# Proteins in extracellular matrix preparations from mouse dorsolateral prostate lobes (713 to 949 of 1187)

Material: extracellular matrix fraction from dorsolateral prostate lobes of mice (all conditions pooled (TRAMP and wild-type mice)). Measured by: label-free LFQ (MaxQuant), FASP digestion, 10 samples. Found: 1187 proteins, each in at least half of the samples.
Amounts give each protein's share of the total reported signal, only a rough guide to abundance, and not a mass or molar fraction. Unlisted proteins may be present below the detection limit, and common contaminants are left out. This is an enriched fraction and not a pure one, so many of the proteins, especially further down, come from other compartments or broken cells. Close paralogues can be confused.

  Spcs1: 33 ppm, found in 9 of 10
  Eif4g1: 33 ppm
  Snap29: 33 ppm, found in 9 of 10
  Bag6: 33 ppm
  Sgcd: 33 ppm
  Srsf5: 33 ppm
  Elob: 32 ppm
  Irag1: 32 ppm, found in 9 of 10
  Selenos: 32 ppm
  Man1a1: 32 ppm, found in 9 of 10
  Psmb1: 32 ppm, found in 8 of 10
  Cd59a: 32 ppm, found in 8 of 10
  Trim28: 32 ppm
  Nup54: 32 ppm
  Ndufb9: 32 ppm
  Pex14: 32 ppm
  Gphn: 32 ppm
  Mfap1: 31 ppm
  Ndufb3: 31 ppm
  Smarca4: 31 ppm, found in 9 of 10
  Asph: 31 ppm
  Polr2j: 31 ppm
  Atp6v1f: 30 ppm
  Pbrm1: 30 ppm
  Hadhb: 30 ppm
  Arpc1b: 30 ppm, found in 9 of 10
  Cap1: 30 ppm, found in 8 of 10
  Lims1: 30 ppm
  Sil1: 30 ppm, found in 8 of 10
  Erlec1: 30 ppm
  Nop58: 30 ppm, found in 9 of 10
  Smarcc1: 30 ppm, found in 7 of 10
  Bacc1: 29 ppm, found in 9 of 10
  Copb2: 29 ppm
  Nhp2: 29 ppm
  Sh3bgrl: 29 ppm
  Rpl18a: 29 ppm
  Fam98b: 29 ppm
  Pkm: 29 ppm, found in 8 of 10
  Erp44: 29 ppm
  Golga4: 28 ppm
  Pbxip1: 28 ppm
  Wars1: 28 ppm
  Ceacam2: 28 ppm, found in 6 of 10
  Elavl1: 28 ppm
  Lamc2: 28 ppm, found in 7 of 10
  Scin: 28 ppm, found in 9 of 10
  Rap1a/Rap1b: 28 ppm, found in 8 of 10
  Tacc2: 27 ppm
  Polr2e: 27 ppm
  Mapre1: 27 ppm
  Prpf19: 27 ppm
  Ccdc12: 27 ppm, found in 8 of 10
  Ddx46: 27 ppm, found in 6 of 10
  Sun2: 27 ppm, found in 9 of 10
  Epb41l3: 27 ppm, found in 9 of 10
  Srsf2: 27 ppm
  Mrpl41: 27 ppm, found in 7 of 10
  Hsd17b10: 26 ppm
  Akap8: 26 ppm, found in 7 of 10
  Copg1: 26 ppm
  Nup214: 26 ppm, found in 9 of 10
  Csnk2a1: 26 ppm
  Fam83h: 26 ppm, found in 7 of 10
  Actr3: 26 ppm
  Gosr1: 26 ppm, found in 7 of 10
  Rangap1: 26 ppm
  Rps25: 26 ppm
  Polr2c: 25 ppm
  Psmb7: 25 ppm, found in 7 of 10
  Snx1: 25 ppm
  Tubb3: 25 ppm, found in 7 of 10
  Tubb6: 25 ppm, found in 8 of 10
  H2-D1: 25 ppm, found in 6 of 10
  Actr1b: 25 ppm
  Rrp7a: 25 ppm
  Fkbp15: 25 ppm
  Dpysl3: 25 ppm, found in 9 of 10
  Dpf2: 25 ppm, found in 7 of 10
  Anxa1: 25 ppm
  Apoe: 24 ppm
  Rbx1: 24 ppm, found in 7 of 10
  Dpp4: 24 ppm, found in 8 of 10
  Dnajb11: 24 ppm, found in 5 of 10
  Plvap: 24 ppm, found in 7 of 10
  Cops8: 24 ppm
  Psmd9: 24 ppm, found in 8 of 10
  Hspb7: 24 ppm, found in 9 of 10
  Wasf2: 24 ppm, found in 9 of 10
  Srsf4: 24 ppm, found in 8 of 10
  Ldha: 24 ppm
  Golm2: 24 ppm, found in 9 of 10
  Mlf2: 24 ppm, found in 7 of 10
  Emc8: 24 ppm
  Arfgap2: 23 ppm, found in 9 of 10
  Cystm1: 23 ppm, found in 8 of 10
  Igh: 23 ppm, found in 5 of 10
  S100a10: 23 ppm
  Rbm15: 23 ppm, found in 7 of 10
  Ube2i: 23 ppm
  Atp5f1c: 23 ppm, found in 8 of 10
  Gng12: 23 ppm, found in 9 of 10
  Actr2: 23 ppm, found in 7 of 10
  Triobp: 23 ppm
  Strn3: 23 ppm, found in 9 of 10
  Arf4: 23 ppm, found in 9 of 10
  Mrpl43: 23 ppm, found in 6 of 10
  Rars1: 22 ppm
  Psmd2: 22 ppm, found in 9 of 10
  Paf1: 22 ppm, found in 9 of 10
  Ehd1: 22 ppm
  Cbx5: 22 ppm, found in 7 of 10
  Cdk2ap2/Cdk2ap1: 22 ppm, found in 8 of 10
  Atxn2l: 22 ppm, found in 9 of 10
  Aqp1: 22 ppm, found in 6 of 10
  Pdlim2: 22 ppm, found in 6 of 10
  Ccdc6: 22 ppm, found in 7 of 10
  C1qbp: 22 ppm
  Atp6v1a: 22 ppm, found in 9 of 10
  Arpc4: 22 ppm, found in 8 of 10
  Hdac1/Hdac2: 22 ppm
  Exosc7: 22 ppm, found in 9 of 10
  Mbd2: 21 ppm
  S100a6: 21 ppm, found in 6 of 10
  Ubl4a: 21 ppm
  Stim1: 21 ppm
  Obp2a: 21 ppm, found in 5 of 10
  Eif3c: 21 ppm, found in 9 of 10
  Tpsb2: 21 ppm, found in 7 of 10
  Pam16: 21 ppm, found in 7 of 10
  Ik: 21 ppm, found in 7 of 10
  Mfge8: 21 ppm, found in 5 of 10
  Itih1: 21 ppm, found in 9 of 10
  Lemd2: 21 ppm, found in 9 of 10
  Atad3a: 21 ppm
  Lgals1: 21 ppm
  Ikbip: 21 ppm
  Baiap2: 21 ppm
  Cstf2/Cstf2t: 21 ppm, found in 8 of 10
  Prkcsh: 21 ppm
  Pfdn6: 21 ppm, found in 9 of 10
  Myl12a: 21 ppm
  Lama3: 21 ppm, found in 5 of 10
  Txlna: 20 ppm, found in 9 of 10
  Ctsd: 20 ppm, found in 9 of 10
  Hnrnph2: 20 ppm, found in 9 of 10
  Eif3b: 20 ppm, found in 7 of 10
  Bsg: 20 ppm, found in 8 of 10
  Smarca2: 20 ppm, found in 6 of 10
  Fbl: 20 ppm, found in 8 of 10
  Rbm39: 20 ppm
  Rbm8a: 20 ppm, found in 7 of 10
  Rbm5: 20 ppm, found in 6 of 10
  Cox6c: 20 ppm, found in 7 of 10
  Psma4: 19 ppm, found in 7 of 10
  Cct8: 19 ppm
  Epb41l1: 19 ppm, found in 8 of 10
  Lasp1: 19 ppm, found in 8 of 10
  Crocc: 19 ppm
  Rpl10a: 19 ppm, found in 9 of 10
  Nes: 19 ppm, found in 9 of 10
  Ppp1r9b: 19 ppm, found in 9 of 10
  SYNCRIP: 19 ppm, found in 9 of 10
  Parva: 19 ppm, found in 9 of 10
  Myo18a: 19 ppm, found in 8 of 10
  Leo1: 19 ppm, found in 5 of 10
  Gatad2b: 19 ppm, found in 9 of 10
  Pycr2: 19 ppm, found in 9 of 10
  Hsp90aa1: 19 ppm
  Rprd1b: 19 ppm, found in 8 of 10
  Ttr: 19 ppm, found in 7 of 10
  C1rb/C1ra: 19 ppm, found in 8 of 10
  Polr1d: 19 ppm, found in 9 of 10
  Erbin: 19 ppm, found in 6 of 10
  Sf3b1: 18 ppm, found in 9 of 10
  Rab18: 18 ppm, found in 7 of 10
  Tnks1bp1: 18 ppm
  Serpina1d: 18 ppm, found in 9 of 10
  Igkc: 18 ppm, found in 5 of 10
  Yy1: 18 ppm, found in 9 of 10
  Tardbp: 18 ppm
  Dnajc10: 18 ppm, found in 6 of 10
  Jup: 18 ppm
  Dynll2: 18 ppm, found in 9 of 10
  Tpd52: 18 ppm, found in 8 of 10
  Syne2: 18 ppm, found in 5 of 10
  Nup50: 18 ppm, found in 6 of 10
  Ppp3r1: 18 ppm
  Tgfb1i1: 18 ppm, found in 9 of 10
  Anxa6: 18 ppm
  Gripap1: 18 ppm
  Atp6v1b2: 18 ppm, found in 9 of 10
  Art3: 18 ppm, found in 9 of 10
  Mecp2: 18 ppm, found in 8 of 10
  Ergic3: 17 ppm, found in 8 of 10
  Ndufs5: 17 ppm, found in 7 of 10
  Zc3h11a: 17 ppm, found in 7 of 10
  Ank2: 17 ppm, found in 8 of 10
  Nmi: 17 ppm, found in 5 of 10
  Snrpd1: 17 ppm, found in 9 of 10
  Dlg1: 17 ppm, found in 8 of 10
  Prpf8: 17 ppm, found in 8 of 10
  Cd2ap: 17 ppm, found in 9 of 10
  Ldb3: 17 ppm, found in 9 of 10
  Nedd4: 17 ppm, found in 7 of 10
  Gnptg: 17 ppm, found in 8 of 10
  Eif4h: 17 ppm, found in 7 of 10
  Psmd11: 17 ppm
  Dbn1: 17 ppm, found in 8 of 10
  Ylpm1: 17 ppm, found in 9 of 10
  Sf3b3: 17 ppm, found in 9 of 10
  Znf326: 16 ppm, found in 7 of 10
  Efcab14: 16 ppm, found in 8 of 10
  Copa: 16 ppm, found in 8 of 10
  Tmed7: 16 ppm, found in 7 of 10
  Ubap2l: 16 ppm, found in 9 of 10
  Rps6ka1: 16 ppm, found in 8 of 10
  Nme1: 16 ppm, found in 8 of 10
  Myl3: 16 ppm, found in 6 of 10
  Gcc2: 16 ppm
  Exosc6: 16 ppm, found in 6 of 10
  Srrm1: 16 ppm, found in 5 of 10
  Fam3d: 16 ppm, found in 6 of 10
  Gm4832: 16 ppm, found in 5 of 10
  Myef2: 16 ppm, found in 8 of 10
  Gpx1: 16 ppm
  Hspa13: 16 ppm, found in 8 of 10
  Sh3gl1: 16 ppm
  HNRNPA1: 16 ppm, found in 9 of 10
  Gak: 16 ppm, found in 5 of 10
  UPF0449 protein C19orf25 homolog (Q9D7E4): 16 ppm, found in 7 of 10
  Kif13b: 15 ppm, found in 7 of 10
  Dars1: 15 ppm, found in 7 of 10
  Fasn: 15 ppm, found in 9 of 10
  Opa1: 15 ppm
  Pdia4: 15 ppm
  Limch1: 15 ppm, found in 6 of 10